## Excitatory amino acid transporter 4 (Slc1a6) in Rattus norvegicus [O35921]

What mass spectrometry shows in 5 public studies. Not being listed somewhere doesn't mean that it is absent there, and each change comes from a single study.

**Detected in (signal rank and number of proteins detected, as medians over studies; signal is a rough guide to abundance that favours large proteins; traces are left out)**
cerebral cortex [rank 130 of 3900 (1 study)]
cerebellum molecular layer [rank 430 of 5100 (1 study)]
cerebellar white matter [rank 820 of 4900 (1 study)]
brain [rank 920 of 3900 (3 studies, 410 to 1600)]

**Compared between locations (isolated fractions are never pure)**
brain vs liver — Rattus norvegicus — quantified only in brain (n=3)